## Cavia porcellus SLC1A4 (Uncharacterized protein) [H0VD21]

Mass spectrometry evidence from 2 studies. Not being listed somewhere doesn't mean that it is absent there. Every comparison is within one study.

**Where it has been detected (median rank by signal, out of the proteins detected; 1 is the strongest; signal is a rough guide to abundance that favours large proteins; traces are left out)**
  retina | #1400 of 6600 (1 study)
  sclera | #3800 of 6100 (1 study)

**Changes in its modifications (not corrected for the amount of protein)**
  S485 phosphorylation (XP_003467517.1): aortic constriction plus isoproterenol heart failure vs sham control [left ventricle free wall of guinea pig hearts]: 1.7-fold higher (n=4)
  S521 phosphorylation (XP_003467517.1): aortic constriction plus isoproterenol heart failure vs sham control [left ventricle free wall of guinea pig hearts]: 2.4-fold higher (n=4)